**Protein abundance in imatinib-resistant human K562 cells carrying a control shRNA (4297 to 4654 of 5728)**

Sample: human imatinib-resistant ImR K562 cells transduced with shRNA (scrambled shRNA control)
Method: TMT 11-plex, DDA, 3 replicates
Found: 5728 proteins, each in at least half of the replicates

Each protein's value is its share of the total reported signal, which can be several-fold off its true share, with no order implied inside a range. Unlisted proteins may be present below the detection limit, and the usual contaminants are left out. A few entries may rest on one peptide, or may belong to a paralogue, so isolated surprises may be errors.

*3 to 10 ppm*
AACS, Acetoacetyl-CoA synthetase
AAK1, AP2-associated protein kinase 1
ABL2, Tyrosine-protein kinase ABL2
ABRACL, Costars family protein ABRACL
ACSF2, Medium-chain acyl-CoA ligase ACSF2, mitochondrial
ACTR10, Actin-related protein 10
ACTR5, Actin-related protein 5
ADPGK, ADP-dependent glucokinase
ALKBH6, Probable RNA/DNA demethylase ALKBH6
ARFGEF2, Brefeldin A-inhibited guanine nucleotide-exchange protein 2
ARFRP1, ADP-ribosylation factor-related protein 1
ARHGAP12, Rho GTPase-activating protein 12
ARHGAP17, Rho GTPase-activating protein 17
ARHGEF12, Rho guanine nucleotide exchange factor 12
ARHGEF7, Rho guanine nucleotide exchange factor 7
ARID4A, AT-rich interactive domain-containing protein 4A
ASAP1, Arf-GAP with SH3 domain, ANK repeat and PH domain-containing protein 1
ATAD2B, ATPase family AAA domain-containing protein 2B
ATP2C1, Calcium-transporting ATPase type 2C member 1
ATXN3, Ataxin-3
B3GAT3, Galactosylgalactosylxylosylprotein 3-beta-glucuronosyltransferase 3
B4GALT1, Beta-1,4-galactosyltransferase 1
BAG5, BAG family molecular chaperone regulator 5
BAP1, Ubiquitin carboxyl-terminal hydrolase BAP1
BECN1, Beclin-1
BIRC2, Baculoviral IAP repeat-containing protein 2
BIRC5, Baculoviral IAP repeat-containing protein 5
C18orf21, UPF0711 protein C18orf21
C1orf50, Uncharacterized protein C1orf50
C2orf76, UPF0538 protein C2orf76
C4orf33, UPF0462 protein C4orf33
CAMLG, Guided entry of tail-anchored proteins factor CAMLG
CAMSAP1, Calmodulin-regulated spectrin-associated protein 1
CASP10, Caspase-10
CASP2, Caspase-2
CASTOR2, Cytosolic arginine sensor for mTORC1 subunit 2
CBX2, Chromobox protein homolog 2
CCDC174, Coiled-coil domain-containing protein 174
CCDC51, Mitochondrial potassium channel
CCDC93, Coiled-coil domain-containing protein 93
CDC25C, M-phase inducer phosphatase 3
CDC6, Cell division control protein 6 homolog
CDK16, Cyclin-dependent kinase 16
CDYL, Chromodomain Y-like protein
CENPK, Centromere protein K
CENPU, Centromere protein U
CEP192, Centrosomal protein of 192 kDa
CEPT1, Choline/ethanolaminephosphotransferase 1
CHAC2, Glutathione-specific gamma-glutamylcyclotransferase 2
CHD2, Chromodomain-helicase-DNA-binding protein 2
CHD3, Chromodomain-helicase-DNA-binding protein 3
CHKA, Choline kinase alpha
CHTF18, Chromosome transmission fidelity protein 18 homolog
CKAP2L, Cytoskeleton-associated protein 2-like
CLTB, Clathrin light chain B
CNST, Consortin
COMMD7, COMM domain-containing protein 7
COX19, Cytochrome c oxidase assembly protein COX19
COX7C, Cytochrome c oxidase subunit 7C, mitochondrial
CRAT, Carnitine O-acetyltransferase
CRIPT, Cysteine-rich PDZ-binding protein
CUEDC2, CUE domain-containing protein 2
CWF19L2, CWF19-like protein 2
CXorf38, Uncharacterized protein CXorf38
CYBA, Cytochrome b-245 light chain
D2HGDH, D-2-hydroxyglutarate dehydrogenase, mitochondrial
DCP1B, mRNA-decapping enzyme 1B
DCTN5, Dynactin subunit 5
DDB2, DNA damage-binding protein 2
DEF6, Differentially expressed in FDCP 6 homolog
DENND4A, C-myc promoter-binding protein
DERPC, Decreased expression in renal and prostate cancer protein
DHRS7B, Dehydrogenase/reductase SDR family member 7B
DHX34, Probable ATP-dependent RNA helicase DHX34
DHX35, Probable ATP-dependent RNA helicase DHX35
DHX57, Putative ATP-dependent RNA helicase DHX57
DIS3L2, DIS3-like exonuclease 2
DMXL2, DmX-like protein 2
DNTTIP1, Deoxynucleotidyltransferase terminal-interacting protein 1
DOCK6, Dedicator of cytokinesis protein 6
DROSHA, Ribonuclease 3
DUS1L, tRNA-dihydrouridine(16/17) synthase [NAD(P)(+)]-like
DUS2, tRNA-dihydrouridine(20) synthase [NAD(P)+]-like
DVL2, Segment polarity protein dishevelled homolog DVL-2
ECE1, Endothelin-converting enzyme 1
ECT2, Protein ECT2
ELL, RNA polymerase II elongation factor ELL
EMC4, ER membrane protein complex subunit 4
ERCC5, DNA excision repair protein ERCC-5
ERF, ETS domain-containing transcription factor ERF
ESPL1, Separin
FAM89A, Protein FAM89A
FARP2, FERM, ARHGEF and pleckstrin domain-containing protein 2
FAT1, Protocadherin Fat 1
FBXO6, F-box only protein 6
FCHO1, F-BAR domain only protein 1
FCHO2, F-BAR domain only protein 2
FGD6, FYVE, RhoGEF and PH domain-containing protein 6
FKBP1A, Peptidyl-prolyl cis-trans isomerase FKBP1A
FNBP1L, Formin-binding protein 1-like
FNDC3A, Fibronectin type-III domain-containing protein 3A
FOXO1, Forkhead box protein O1
FUCA2, Plasma alpha-L-fucosidase
GEMIN6, Gem-associated protein 6
GGA2, ADP-ribosylation factor-binding protein GGA2
GIT2, ARF GTPase-activating protein GIT2
GLB1L2, Beta-galactosidase-1-like protein 2
GLTP, Glycolipid transfer protein
GNPDA2, Glucosamine-6-phosphate deaminase 2
GPR89A, Golgi pH regulator A
GRAMD4, GRAM domain-containing protein 4
GSK3B, Glycogen synthase kinase-3 beta
GTPBP2, GTP-binding protein 2
GTPBP6, Putative GTP-binding protein 6
GYPC, Glycophorin-C
HARS2, Histidine--tRNA ligase, mitochondrial
HAUS5, HAUS augmin-like complex subunit 5
HEATR6, HEAT repeat-containing protein 6
HEBP1, Heme-binding protein 1
HELZ, Probable helicase with zinc finger domain
HNMT, Histamine N-methyltransferase
HS1BP3, HCLS1-binding protein 3
HYCC1, Hyccin
IBTK, Inhibitor of Bruton tyrosine kinase
IFRD2, Interferon-related developmental regulator 2
IFT122, Intraflagellar transport protein 122 homolog
IFT74, Intraflagellar transport protein 74 homolog
IFT80, Intraflagellar transport protein 80 homolog
INF2, Inverted formin-2
INTS12, Integrator complex subunit 12
INTS2, Integrator complex subunit 2
ISY1, Pre-mRNA-splicing factor ISY1 homolog
ITM2B, Integral membrane protein 2B
ITPKA, Inositol-trisphosphate 3-kinase A
IVNS1ABP, Influenza virus NS1A-binding protein
JMJD1C, Probable JmjC domain-containing histone demethylation protein 2C
KATNA1, Katanin p60 ATPase-containing subunit A1
KBTBD2, Kelch repeat and BTB domain-containing protein 2
KDM1B, Lysine-specific histone demethylase 2
KDM3A, Lysine-specific demethylase 3A
KDM5A, Lysine-specific demethylase 5A
KGD4, Alpha-ketoglutarate dehydrogenase component 4
KIF16B, Kinesin-like protein KIF16B
KIF1B, Kinesin-like protein KIF1B
KIF20B, Kinesin-like protein KIF20B
KIF3B, Kinesin-like protein KIF3B
KIFC3, Kinesin-like protein KIFC3
KLHL22, Kelch-like protein 22
KMT2B, Histone-lysine N-methyltransferase 2B
KSR1, Kinase suppressor of Ras 1
KXD1, KxDL motif-containing protein 1
KYAT1, Kynurenine--oxoglutarate transaminase 1
L3MBTL3, Lethal(3)malignant brain tumor-like protein 3
LMBR1, Limb region 1 protein homolog
LNPK, Endoplasmic reticulum junction formation protein lunapark
LONP2, Lon protease homolog 2, peroxisomal
LRRC4B, Leucine-rich repeat-containing protein 4B
LUZP1, Leucine zipper protein 1
LZTR1, Leucine-zipper-like transcriptional regulator 1
MACROH2A2, Core histone macro-H2A.2
MAGT1, Dolichyl-diphosphooligosaccharide--protein glycosyltransferase subunit MAGT1
MAN2A2, Alpha-mannosidase 2x
MAN2C1, Alpha-mannosidase 2C1
MAP3K20, Mitogen-activated protein kinase kinase kinase 20
MAPKAPK3, MAP kinase-activated protein kinase 3
MARS2, Methionine--tRNA ligase, mitochondrial
MAU2, MAU2 chromatid cohesion factor homolog
MBD4, Methyl-CpG-binding domain protein 4
MEA1, Male-enhanced antigen 1
MECP2, Methyl-CpG-binding protein 2
MED27, Mediator of RNA polymerase II transcription subunit 27
MEN1, Menin
METTL16, RNA N(6)-adenosine-methyltransferase METTL16
MFAP1, Microfibrillar-associated protein 1
MFSD10, Major facilitator superfamily domain-containing protein 10
MICALL1, MICAL-like protein 1
MITF, Microphthalmia-associated transcription factor
MKNK1, MAP kinase-interacting serine/threonine-protein kinase 1
MLX, Max-like protein X
MOB3A, MOB kinase activator 3A
MRM2, rRNA methyltransferase 2, mitochondrial
MRPL50, Large ribosomal subunit protein mL50
MTF2, Metal-response element-binding transcription factor 2
MTFR1L, Mitochondrial fission regulator 1-like
MTIF3, Translation initiation factor IF-3, mitochondrial
MTMR1, Phosphatidylinositol-3-phosphate phosphatase MTMR1
MTMR12, Myotubularin-related protein 12
MTMR6, Phosphatidylinositol-3,5-bisphosphate 3-phosphatase MTMR6
MTRF1L, Peptide chain release factor 1-like, mitochondrial
MYEF2, Myelin expression factor 2
N4BP1, NEDD4-binding protein 1
NAA38, N-alpha-acetyltransferase 38, NatC auxiliary subunit
NAF1, H/ACA ribonucleoprotein complex non-core subunit NAF1
NCEH1, Neutral cholesterol ester hydrolase 1
NCOA6, Nuclear receptor coactivator 6
NCOR2, Nuclear receptor corepressor 2
NCR3LG1, Natural cytotoxicity triggering receptor 3 ligand 1
NCS1, Neuronal calcium sensor 1
NEDD1, Protein NEDD1
NEK1, Serine/threonine-protein kinase Nek1
NEK7, Serine/threonine-protein kinase Nek7
NFIC, Nuclear factor 1 C-type
NKTR, NK-tumor recognition protein
NMT2, Glycylpeptide N-tetradecanoyltransferase 2
NOTCH2, Neurogenic locus notch homolog protein 2
NR2C2AP, Nuclear receptor 2C2-associated protein
NR3C1, Glucocorticoid receptor
NRF1, Nuclear respiratory factor 1
NSD2, Histone-lysine N-methyltransferase NSD2
NSD3, Histone-lysine N-methyltransferase NSD3
NSMCE4A, Non-structural maintenance of chromosomes element 4 homolog A
NSUN6, tRNA (cytosine(72)-C(5))-methyltransferase NSUN6
NT5DC3, 5'-nucleotidase domain-containing protein 3
OBSL1, Obscurin-like protein 1
OGFOD3, 2-oxoglutarate and iron-dependent oxygenase domain-containing protein 3
OIP5, Protein Mis18-beta
OSBPL3, Oxysterol-binding protein-related protein 3
PARD6B, Partitioning defective 6 homolog beta
PCCB, Propionyl-CoA carboxylase beta chain, mitochondrial
PCSK9, Proprotein convertase subtilisin/kexin type 9
PDCD2, Programmed cell death protein 2
PDF, Peptide deformylase, mitochondrial
PDK1, [Pyruvate dehydrogenase (acetyl-transferring)] kinase isozyme 1, mitochondrial
PDZD8, PDZ domain-containing protein 8
PELO, Protein pelota homolog
PEX7, Peroxisomal targeting signal 2 receptor
PGM2L1, Glucose 1,6-bisphosphate synthase
PHF19, PHD finger protein 19
PHF2, Lysine-specific demethylase PHF2
PHF21A, PHD finger protein 21A
PIAS4, E3 SUMO-protein ligase PIAS4
PIGG, GPI ethanolamine phosphate transferase 2, catalytic subunit
PIK3CG, Phosphatidylinositol 4,5-bisphosphate 3-kinase catalytic subunit gamma isoform
PLA2G4A, Cytosolic phospholipase A2
PLEKHA2, Pleckstrin homology domain-containing family A member 2
PNPLA2, Patatin-like phospholipase domain-containing protein 2
POLD3, DNA polymerase delta subunit 3
POLR3F, DNA-directed RNA polymerase III subunit RPC6
PPFIBP1, Liprin-beta-1
PPIC, Peptidyl-prolyl cis-trans isomerase C
PPM1H, Protein phosphatase 1H
PPP1R12C, Protein phosphatase 1 regulatory subunit 12C
PRMT7, Protein arginine N-methyltransferase 7
PRPF18, Pre-mRNA-splicing factor 18
PRRC2B, Protein PRRC2B
PRSS21, Testisin
PSMB10, Proteasome subunit beta type-10
RAB12, Ras-related protein Rab-12
RAB4B, Ras-related protein Rab-4B
RABEP1, Rab GTPase-binding effector protein 1
RABGAP1, Rab GTPase-activating protein 1
RABGEF1, Rab5 GDP/GTP exchange factor
RAD18, E3 ubiquitin-protein ligase RAD18
RAD9A, Cell cycle checkpoint control protein RAD9A
RAP1GAP, Rap1 GTPase-activating protein 1
RASA1, Ras GTPase-activating protein 1
RASA3, Ras GTPase-activating protein 3
RASSF7, Ras association domain-containing protein 7
RBM24, RNA-binding protein 24
RBM6, RNA-binding protein 6
RCOR3, REST corepressor 3
RHOBTB3, Rho-related BTB domain-containing protein 3
RNASEL, 2-5A-dependent ribonuclease
RNF14, E3 ubiquitin-protein ligase RNF14
RNF167, E3 ubiquitin-protein ligase RNF167
RNF31, E3 ubiquitin-protein ligase RNF31
ROS1, Proto-oncogene tyrosine-protein kinase ROS
RPP25L, Ribonuclease P protein subunit p25-like protein
RPUSD2, Pseudouridylate synthase RPUSD2
RRN3, RNA polymerase I-specific transcription initiation factor RRN3
RSBN1, Lysine-specific demethylase 9
RSBN1L, Lysine-specific demethylase RSBN1L
RTN4IP1, NAD(P)H oxidoreductase RTN4IP1, mitochondrial
RUSF1, RUS family member 1
RXRB, Retinoic acid receptor RXR-beta
SAP130, Histone deacetylase complex subunit SAP130
SELENOF, Selenoprotein F
SEMA4C, Semaphorin-4C
SESN2, Sestrin-2
SETMAR, Histone-lysine N-methyltransferase SETMAR
SGTB, Small glutamine-rich tetratricopeptide repeat-containing protein beta
SH3BGR, SH3 domain-binding glutamic acid-rich protein
SLC30A1, Proton-coupled zinc antiporter SLC30A1
SLC43A1, Large neutral amino acids transporter small subunit 3
SLC43A3, Equilibrative nucleobase transporter 1
SLC5A3, Sodium/myo-inositol cotransporter
SLC5A6, Sodium-dependent multivitamin transporter
SLMAP, Sarcolemmal membrane-associated protein
SMG7, Nonsense-mediated mRNA decay factor SMG7
SNRNP27, U4/U6.U5 small nuclear ribonucleoprotein 27 kDa protein
SNRNP35, U11/U12 small nuclear ribonucleoprotein 35 kDa protein
SNTB2, Beta-2-syntrophin
SNX15, Sorting nexin-15
SNX4, Sorting nexin-4
SPATS2L, SPATS2-like protein
SREBF1, Sterol regulatory element-binding protein 1
SRXN1, Sulfiredoxin-1
SUDS3, Sin3 histone deacetylase corepressor complex component SDS3
SYF2, Pre-mRNA-splicing factor SYF2
SYNJ1, Synaptojanin-1
SYNRG, Synergin gamma
SYVN1, E3 ubiquitin-protein ligase synoviolin
TAF5, Transcription initiation factor TFIID subunit 5
TANGO6, Transport and Golgi organization protein 6 homolog
TATDN3, Deoxyribonuclease TATDN3
TAX1BP1, Tax1-binding protein 1
TBC1D17, TBC1 domain family member 17
TBC1D22A, TBC1 domain family member 22A
TBC1D24, TBC1 domain family member 24
TEC, Tyrosine-protein kinase Tec
TEX264, Testis-expressed protein 264
TFPI, Tissue factor pathway inhibitor
TIMM22, Mitochondrial import inner membrane translocase subunit Tim22
TMEM192, Transmembrane protein 192
TMT1A, Thiol S-methyltransferase TMT1A
TOMM40L, Mitochondrial import receptor subunit TOM40B
TOP3A, DNA topoisomerase 3-alpha
TPRN, Taperin
TRADD, Tumor necrosis factor receptor type 1-associated DEATH domain protein
TRAPPC10, Trafficking protein particle complex subunit 10
TRMT12, tRNA wybutosine-synthesizing protein 2 homolog
TROAP, Tastin
TRPC4AP, Short transient receptor potential channel 4-associated protein
TRUB1, Pseudouridylate synthase TRUB1
TSR2, Pre-rRNA-processing protein TSR2 homolog
TTLL4, Tubulin monoglutamylase TTLL4
TUT4, Terminal uridylyltransferase 4
TWNK, Twinkle mtDNA helicase
TYK2, Non-receptor tyrosine-protein kinase TYK2
UBE2F, NEDD8-conjugating enzyme UBE2F
UBE2V2, Ubiquitin-conjugating enzyme E2 variant 2
UBQLN2, Ubiquilin-2
UGGT2, UDP-glucose:glycoprotein glucosyltransferase 2
UHRF2, E3 ubiquitin-protein ligase UHRF2
UIMC1, BRCA1-A complex subunit RAP80
ULK3, Serine/threonine-protein kinase ULK3
UNC119B, Protein unc-119 homolog B
USP32, Ubiquitin carboxyl-terminal hydrolase 32
USP4, Ubiquitin carboxyl-terminal hydrolase 4
USP42, Ubiquitin carboxyl-terminal hydrolase 42
VPS13D, Intermembrane lipid transfer protein VPS13D
VPS26C, Vacuolar protein sorting-associated protein 26C
VPS8, Vacuolar protein sorting-associated protein 8 homolog
WDR81, WD repeat-containing protein 81
WDR83, WD repeat domain-containing protein 83
WWP2, NEDD4-like E3 ubiquitin-protein ligase WWP2
XIAP, E3 ubiquitin-protein ligase XIAP
XXYLT1, Xyloside xylosyltransferase 1
YEATS2, YEATS domain-containing protein 2
YEATS4, YEATS domain-containing protein 4
YIF1A, Protein YIF1A
ZBTB7B, Zinc finger and BTB domain-containing protein 7B
ZFYVE1, Zinc finger FYVE domain-containing protein 1
ZMYM2, Zinc finger MYM-type protein 2
ZNF281, Zinc finger protein 281
ZNF592, Zinc finger protein 592
ZNF93, Zinc finger protein 93
ZNG1B, Zinc-regulated GTPase metalloprotein activator 1B